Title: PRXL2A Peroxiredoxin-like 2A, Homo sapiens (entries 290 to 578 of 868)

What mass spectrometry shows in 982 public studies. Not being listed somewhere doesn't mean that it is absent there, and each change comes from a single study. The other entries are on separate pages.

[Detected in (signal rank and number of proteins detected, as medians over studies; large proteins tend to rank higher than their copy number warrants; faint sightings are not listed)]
keratinocytes; #1400 of 4100 (4 studies, 420 to 2000)
skeletal muscle fibers; #960 of 1800 (3 studies, 870 to 1100)
olfactory mucosa; #1300 of 3300 (1 study)
intrahepatic cholangiocarcinoma cell lines; #1200 of 2700 (1 study)
iPSC-derived neural stem cells; #880 of 1500 (1 study)
iPSC-derived macrophages; #1500 of 4500 (4 studies, 600 to 4000)
RPE1 cells; #1300 of 3000 (5 studies, 270 to 1400)
ES-2 cells; #1600 of 4800 (1 study)
granulosa cells; #1500 of 4000 (4 studies, 660 to 1900)
BT-20 cells; #1800 of 6000 (2 studies, 1500 to 2100)
glioblastoma stem cells; #1300 of 2900 (2 studies, 940 to 1600)
monocyte-derived macrophages; #1500 of 3900 (10 studies, middle half 880 to 1800)
92-1 cells; #1300 of 2900 (1 study)
renal proximal tubular epithelial cells; #2100 of 7500 (1 study)
medulla oblongata; #1300 of 2900 (1 study)
muscle-tendon tissue; #1300 of 3000 (1 study)
carotid artery; #1100 of 2200 (1 study)
duodenum; #930 of 1500 (1 study)
nasal mucosa; #1500 of 4000 (1 study)
pancreas; #1600 of 4400 (4 studies, 1400 to 2000)
OMM2.5 cells; #1400 of 3400 (1 study)
semen; #1000 of 1800 (1 study)
T-REx-293 cells; #2300 of 8900 (1 study)
metastatic tumor; #1100 of 2100 (1 study)
motor cortex; #1300 of 3000 (1 study)
HMC3 cells; #2200 of 8100 (2 studies, 2100 to 2300)
infrarenal aorta; #1200 of 2300 (1 study)
HepaRG cells; #1200 of 2200 (3 studies, 1000 to 1400)
SK-N-BE(2)-C cells; #1700 of 4700 (1 study)
temporal lobe; #1500 of 3800 (1 study)
pancreatic ductal adenocarcinoma xenograft (Homo sapiens with Mus musculus); #1300 of 2800 (1 study)
MO3.13 cells; #1100 of 1800 (4 studies, 910 to 1600)
UPMM2 cells; #1400 of 3000 (1 study)
OMM2.3 cells; #1400 of 3300 (1 study)
mobilized peripheral blood CD34+ cells; #2300 of 8300 (1 study)
MDA-MB-468 cells; #1900 of 5600 (5 studies, 1100 to 2800)
induced pluripotent stem cells; #2100 of 7300 (15 studies, middle half 1400 to 2800)
A549 cells (Homo sapiens with Severe acute respiratory syndrome coronavirus 2); #1700 of 4500 (3 studies, 1600 to 2600)
tear fluid; #1400 of 3200 (2 studies, 1400 to 1500)
renal proximal tubular epithelial cells (Homo sapiens with BK polyomavirus); #2200 of 7500 (1 study)
OVCAR-8 cells; #2000 of 6300 (2 studies, 1900 to 2100)
sputum; #1200 of 2200 (2 studies, 640 to 1700)
pancreatic tumor; #2300 of 8200 (2 studies, 2000 to 2600)
ileum; #1500 of 3500 (1 study)
iPSC-derived astrocytes (Homo sapiens with JC polyomavirus); #2200 of 7600 (1 study)
glioblastoma primary cells; #1400 of 3200 (1 study)
SU-DIPGXIII cells; #1300 of 2600 (1 study)
thyroid; #1200 of 2000 (2 studies, 1000 to 1300)
embryonic stem cells; #2200 of 7100 (6 studies, 1400 to 4200)
SaOS-2 cells; #1900 of 5400 (2 studies, 1300 to 2500)
MKN45 cells; #1300 of 2400 (1 study)
GSC456 glioblastoma stem cells; #2200 of 7000 (1 study)
A549 cells; #2100 of 6300 (24 studies, middle half 1500 to 2400)
Huh7 cells (Homo sapiens with Dengue virus); #1100 of 1800 (1 study)
metastatic pancreatic ductal adenocarcinoma tumor; #2200 of 7000 (1 study)
BE(2)-C cells; #2300 of 7400 (1 study)
sonicate fluid; #1400 of 2700 (1 study)
HEK293T cells (Homo sapiens with Severe acute respiratory syndrome coronavirus 2); #1900 of 5200 (1 study)
prostate cancer organoids; #2200 of 7100 (1 study)
1411H cells; #1200 of 2100 (1 study)
lung; #2300 of 7300 (4 studies, 1900 to 3000)
Panc-1 cells; #2200 of 6600 (5 studies, 1700 to 2700)
trophectoderm-like cells; #2500 of 8600 (1 study)
SK-MEL-239 cells; #1800 of 4700 (1 study)
QBI-293 cells; #2200 of 7000 (1 study)
293T cells; #2300 of 7600 (1 study)
colon organoids; #2000 of 5400 (2 studies, 1900 to 2100)
HEK293 cells; #2100 of 6100 (29 studies, middle half 1700 to 3000)
Expi293F cells; #1600 of 3400 (1 study)
Huh7 xenograft tumor (Homo sapiens with Mus musculus); #1800 of 4400 (1 study)
breast cell lines; #1300 of 2300 (1 study)
Huh7 cells (Homo sapiens with Zika virus); #1200 of 1800 (1 study)
RERF-LC-KJ cells; #1600 of 3300 (1 study)
293T cells (Homo sapiens with Severe acute respiratory syndrome coronavirus 2); #2400 of 7600 (1 study)
cardiac fibroblasts; #1700 of 3900 (1 study)
blastocyst; #2100 of 5800 (1 study)
Huh7 cells (Homo sapiens with Poliovirus); #1200 of 1800 (1 study)
iPSC-derived microglia; #1900 of 4800 (4 studies, 830 to 2700)
BT-549 cells; #2300 of 7000 (1 study)
colon; #1800 of 4300 (4 studies, 1600 to 1900)
iPS cells; #1900 of 4300 (3 studies, 1400 to 2300)
Jurkat cells; #2300 of 6500 (13 studies, middle half 1800 to 3200)
JHOC-5 cells; #2300 of 6900 (2 studies, 1100 to 3600)
MOLT-4 cells; #2100 of 5600 (2 studies, 1800 to 2400)
skin-derived mast cells; #1800 of 4100 (1 study)
pheochromocytoma cells; #1700 of 3600 (1 study)
T24 cells; #2600 of 7700 (2 studies, 1700 to 3400)
MelJuSo cells; #2400 of 6700 (1 study)
LS180 cells; #3100 of 11000 (1 study)
bladder cancer cell lines; #2000 of 4900 (1 study)
AsPC-1 cells; #2200 of 5300 (2 studies, 1800 to 2500)
neural stem cell spheroids; #1500 of 2600 (1 study)
HGEK-16 gingival keratinocytes (Homo sapiens with Aggregatibacter actinomycetemcomitans); #1700 of 3300 (1 study)
kidney tubular epithelial cells; #2800 of 9200 (1 study)
3D bone model; #1700 of 3300 (1 study)
22Rv1 cells; #2300 of 6000 (5 studies, 1300 to 3800)
A549-hACE2 cells; #2500 of 6700 (1 study)
HEK293T cells; #2300 of 5800 (31 studies, middle half 1700 to 2800)
A549 cells (Homo sapiens with Simian adenovirus Y25 with Severe acute respiratory syndrome coronavirus 2); #2400 of 6400 (1 study)
meninges; #1600 of 2800 (2 studies, 1000 to 2200)
mitral valve; #1600 of 3000 (1 study)
lung tumor; #2300 of 5700 (4 studies, 1700 to 4400)
gastric cancer cell lines; #2600 of 7500 (1 study)
exocrine pancreas parenchyma; #1500 of 2500 (1 study)
A549-hACE2 cells (Homo sapiens with Severe acute respiratory syndrome coronavirus 2); #2500 of 6700 (1 study)
MDA-MB-231 cells; #2300 of 5600 (23 studies, middle half 1700 to 2800)
adipose tissue mast cells; #1700 of 3000 (1 study)
thyroid gland; #2000 of 4100 (2 studies, 1100 to 2900)
colorectal tumor; #2200 of 5100 (4 studies, 1400 to 2400)
CD4+ T cells; #2700 of 7700 (2 studies, 970 to 4500)
pancreatic tumor epithelium; #1700 of 3200 (1 study)
low-grade serous ovarian carcinoma cell lines; #2300 of 5500 (1 study)
SK-MEL-28 cells; #2600 of 7000 (2 studies, 2000 to 3200)
NCI-H2030 cells; #2400 of 5600 (2 studies, 2100 to 2600)
Hep3B2.1-7 cells; #2600 of 6600 (1 study)
skull; #2300 of 5100 (1 study)
prostate; #1600 of 2500 (3 studies, 1200 to 1800)
OVSAHO cells; #2200 of 5000 (1 study)
trophoblast stem cells; #2300 of 5200 (2 studies, 1800 to 2800)
colon mucosa; #2000 of 3700 (4 studies, 1900 to 2500)
DAOY cells; #2500 of 5900 (2 studies, 2100 to 2900)
HPAF-II cells; #1900 of 3400 (2 studies, 1200 to 2600)
carotid atherosclerotic plaque; #2100 of 4400 (1 study)
cancer cell lines; #2700 of 6900 (2 studies, 780 to 4600)
left atrial appendage; #1500 of 2200 (1 study)
brainstem organoids; #1800 of 3000 (1 study)
diffuse intrinsic pontine glioma cells; #1700 of 2600 (1 study)
SK-MEL-147 cells; #2900 of 8000 (1 study)
Ewing sarcoma cells; #2800 of 7300 (1 study)
H1944 cells; #1700 of 2700 (1 study)
MDA-MB-231-LM2 cells; #2400 of 5600 (1 study)
KMS-34 cells; #2200 of 4700 (1 study)
Merkel cell carcinoma xenograft tumor (Homo sapiens with Mus musculus); #3400 of 11000 (1 study)
BT12 cells; #1600 of 2400 (1 study)
transplanted colon organoids; #2300 of 4700 (1 study)
THP-1 cells; #2600 of 6100 (8 studies, middle half 2400 to 2800)
Flp-In T-REx 293 cells; #3000 of 8300 (1 study)
NBL-S cells; #2100 of 3900 (1 study)
articular chondrocytes; #2800 of 7200 (1 study)
A549 cells (Homo sapiens with Influenza B virus); #2400 of 5300 (1 study)
UPMM3 cells; #1900 of 3200 (1 study)
SKM-1 cells; #2600 of 6000 (1 study)
A375R cells; #2500 of 5600 (1 study)
H4 cells; #2400 of 5100 (1 study)
SK-MEL-2 cells; #2700 of 6600 (1 study)
NCI-H1568 cells; #2900 of 7200 (1 study)
CD8+ CAR-T cells; #2700 of 6400 (1 study)
HGEK-16 gingival keratinocytes (Homo sapiens with Aggregatibacter aphrophilus); #2000 of 3300 (1 study)
KG-1 cells; #2700 of 6000 (1 study)
vertebra; #2600 of 5700 (1 study)
trophectoderm stem cells; #1900 of 3000 (1 study)
Hs 766T cells; #1800 of 2700 (1 study)
HaCaT cells (Homo sapiens with Human alphaherpesvirus 1); #2600 of 5800 (1 study)
imBMEP-A cells; #2000 of 3500 (1 study)
HCCLM3 cells; #2600 of 5800 (1 study)
KURAMOCHI cells; #2500 of 5100 (1 study)
MCF7 and T47D cells; #3000 of 7400 (1 study)
HGEK-16 gingival keratinocytes (Homo sapiens with Aggregatibacter aphrophilus with Aggregatibacter actinomycetemcomitans); #2000 of 3300 (1 study)
Kasumi-1 cells; #2500 of 5200 (2 studies, 2000 to 3000)
HEK293A cells; #2300 of 4400 (1 study)
A375 cells; #2700 of 6000 (12 studies, middle half 2500 to 3300)
HGEK-16 gingival keratinocytes; #2000 of 3100 (1 study)
ECRF24 cells; #2000 of 3300 (1 study)
SKOV3-IP1 cells; #2800 of 6300 (1 study)
Capan-2 cells; #2500 of 4900 (1 study)
CD4+ CAR-T cells; #2500 of 5100 (1 study)
IGROV1 cells; #2600 of 5200 (1 study)
NT2-D1 cells; #2500 of 4800 (1 study)
THP-1 macrophages; #2600 of 5200 (6 studies, 710 to 3400)
hCMEC/D3 cells; #2700 of 5500 (2 studies, 1500 to 3900)
intracellular in epithelial cells (Pseudomonas aeruginosa with Homo sapiens); #2300 of 4200 (1 study)
A549-ACE2 cells; #2700 of 5700 (3 studies, 2500 to 3200)
A2780 cells; #3100 of 7300 (3 studies, 2600 to 4000)
choroid plexus organoids; #2900 of 6300 (1 study)
A549 cells (Homo sapiens with Human adenovirus C serotype 5); #2700 of 5600 (1 study)
glioblastoma tumor; #2000 of 3100 (1 study)
pelvis; #2700 of 5400 (1 study)
iPSC-derived myoblasts; #2800 of 5700 (1 study)
rectal cancer; #2300 of 4000 (1 study)
lung adenocarcinoma cells; #3100 of 7100 (2 studies, 2600 to 3700)
HEL92.1.7 cells; #2800 of 5800 (1 study)
DLD-1 cells; #3500 of 8900 (3 studies, 2300 to 3900)
SU.86.86 cells; #3300 of 7900 (1 study)
WM239A cells; #3200 of 7200 (1 study)
LM3 cells; #2700 of 5300 (1 study)
DU145 cells; #3000 of 6200 (2 studies, 2900 to 3100)
HBEC3-KT cells; #2600 of 4600 (1 study)
RKO cells; #3200 of 7100 (4 studies, 1900 to 3900)
UT-7 cells; #2900 of 5900 (1 study)
colon submucosa/wall; #2100 of 3000 (1 study)
endometrium; #2400 of 4000 (1 study)
NCI-H292 cells; #3000 of 6000 (1 study)
femoral artery; #2300 of 3600 (1 study)
coronary artery smooth muscle cells; #2500 of 4000 (1 study)
THP-1 macrophages (Homo sapiens with Vaccinia virus); #3300 of 7200 (1 study)
kidney tubules; #2700 of 5000 (1 study)
B cells; #2700 of 4900 (2 studies, 1300 to 4100)
ovarian clear cell carcinoma cells; #3100 of 6100 (1 study)
VL-17A cells; #3100 of 6100 (1 study)
bone marrow plasma cells; #2500 of 3900 (1 study)
JeKo-1 cells; #3000 of 5500 (1 study)
RCC4 cells; #3200 of 6300 (1 study)
AML cells; #3300 of 6600 (1 study)
MIA PaCa-2 cells; #3400 of 6800 (5 studies, 1900 to 5200)
A549-ACE2 cells (Homo sapiens with Severe acute respiratory syndrome-related coronavirus); #3100 of 5700 (1 study)
pericytes; #3300 of 6500 (1 study)
A431 cells; #3600 of 7900 (3 studies, 600 to 4700)
Burkitt lymphoma tumor; #2800 of 4900 (1 study)
pancreatic stellate cells; #2700 of 4200 (1 study)
colorectal adenoma; #3000 of 5200 (2 studies, 2700 to 3300)
OE33 cells; #2800 of 4600 (2 studies, 2400 to 3200)
pericytes (Homo sapiens with Human immunodeficiency virus 1 with Severe acute respiratory syndrome coronavirus 2); #3400 of 6500 (1 study)
MV4-11 cells; #3800 of 8400 (2 studies, 3600 to 4100)
cervical squamous cell carcinoma cells; #3400 of 6300 (1 study)
PNT1A cells; #3100 of 5300 (1 study)
SK-OV-3 cells; #3000 of 4900 (2 studies, 2600 to 3300)
A549-ACE2 cells (Homo sapiens with Severe acute respiratory syndrome coronavirus 2); #3200 of 5700 (3 studies, 2600 to 3200)
HEK293 Flp-In cells; #3900 of 8400 (1 study)
entorhinal cortex; #3000 of 4800 (1 study)
naive pluripotent stem cells; #2800 of 4300 (1 study)
pericytes (Homo sapiens with Severe acute respiratory syndrome coronavirus 2); #3500 of 6500 (1 study)
N/TERT keratinocytes; #3000 of 4700 (1 study)
tonsil; #3100 of 5000 (1 study)
HFF-1 cells; #3600 of 6500 (2 studies, 2700 to 4500)
pancreatic stroma; #3200 of 5300 (1 study)
SNU-C5 cells (Homo sapiens with Escherichia coli); #4300 of 9100 (1 study)
HFF-1 cells (Homo sapiens with Human betaherpesvirus 5); #3200 of 5100 (1 study)
SNU-C5 cells; #4000 of 8000 (1 study)
KM12L4a cells; #3400 of 5600 (1 study)
MM6 cells; #3500 of 5900 (1 study)
SW1463 cells; #4200 of 8600 (1 study)
NCI-H929 cells; #4200 of 8500 (1 study)
gingival fibroblasts (Homo sapiens with Human alphaherpesvirus 1); #3300 of 5200 (1 study)
CA1 region of hippocampus; #3400 of 5300 (1 study)
SW1990 cells; #3900 of 7000 (1 study)
luminal progenitor cells; #3600 of 5800 (1 study)
HFFF-TERT fibroblasts (Homo sapiens with Human betaherpesvirus 5); #3700 of 6200 (1 study)
HFFF2 cells (Homo sapiens with Human betaherpesvirus 5); #3900 of 6800 (1 study)
LPS141 cells; #3800 of 6600 (1 study)
cultured breast cell line; #4000 of 6900 (1 study)
pancreatic neuroendocrine neoplasm; #4000 of 7000 (1 study)
bronchial epithelial cells (Homo sapiens with Severe acute respiratory syndrome-related coronavirus); #3600 of 5400 (1 study)
HEL cells; #3600 of 5500 (1 study)
foreskin fibroblasts; #3800 of 6000 (2 studies, 2000 to 5600)
pleura; #3700 of 5500 (1 study)
SNU-423 cells; #4100 of 6600 (1 study)
fibroblasts (Homo sapiens with Human betaherpesvirus 5); #4200 of 6900 (1 study)
LNCaP cells; #4100 of 6400 (2 studies, 3700 to 4400)
SW480 cells; #4500 of 7900 (5 studies, 4000 to 5400)
peripheral blood AML blasts; #3800 of 5500 (1 study)
HCT-15 cells; #3700 of 5400 (1 study)
Mono-Mac-6 cells; #3900 of 6000 (1 study)
DKFZ-BT66 cells; #3800 of 5700 (1 study)
OCI-Ly1 cells; #4500 of 7900 (1 study)
SW620 cells; #4200 of 6800 (3 studies, 4200 to 5400)
MM.1S cells; #4300 of 6800 (3 studies, 2700 to 4500)
cultured cancer cells; #4900 of 8300 (1 study)
SEM cells; #4800 of 8100 (1 study)
hepatic stellate cells; #4300 of 6400 (1 study)
LP-1 cells; #4800 of 8100 (1 study)
H1299 cells; #4700 of 7500 (2 studies, 4200 to 5200)
valve interstitial cells; #4700 of 7600 (1 study)
OPM-2 cells; #4900 of 8100 (1 study)
LS1034 cells; #5000 of 7900 (1 study)
CD34+ hematopoietic stem/progenitor cells; #4700 of 7000 (1 study)
KM12SM cells; #4600 of 6700 (1 study)
NCI-H1975 cells; #5100 of 7900 (1 study)
KM12C cells; #4700 of 6800 (1 study)
HAP1 cells; #4800 of 7100 (3 studies, 1500 to 5900)
fibroblasts; #4700 of 6800 (1 study)
MD55A3 cells; #5300 of 7700 (1 study)
HCT116 cells; #5700 of 9000 (3 studies, 3400 to 5700)
1321N1 cells; #6600 of 11000 (1 study)

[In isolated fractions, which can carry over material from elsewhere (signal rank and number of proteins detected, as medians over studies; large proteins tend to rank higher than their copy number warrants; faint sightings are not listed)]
adipocytes, extracellular vesicles; #24 of 920 (1 study)
umbilical vein endothelial cells, mitochondria; #58 of 2900 (1 study)
retinal pigment epithelium, mitochondria-enriched fraction; #100 of 4100 (1 study)
HEK293T cells, REEP5-positive ER membrane vesicles; #140 of 3700 (1 study)
umbilical vein endothelial cells, mitochondria (Homo sapiens with Acinetobacter baumannii); #120 of 2600 (1 study)
brain white matter, myelin; #190 of 4600 (1 study)
adipocytes, mitochondria; #130 of 2000 (1 study)
HEK293T cells, SEC61b-positive ER membrane vesicles; #150 of 1700 (1 study)
RT4 cells, amyloid fraction; #130 of 1300 (1 study)
lung adenocarcinoma cell lines, membranes; #190 of 2200 (1 study)
liver, microsomes; #270 of 3800 (1 study)
P493-6 cells, membranes; #260 of 2700 (1 study)
retina, RIPA buffer extract; #360 of 4600 (1 study)
fetal cortex cerebroids, insoluble extracellular matrix fraction; #270 of 2500 (1 study)
breast adipose tissue, extracellular vesicles; #260 of 2300 (1 study)
kidney tubulointerstitium, cellular fraction; #260 of 2000 (1 study)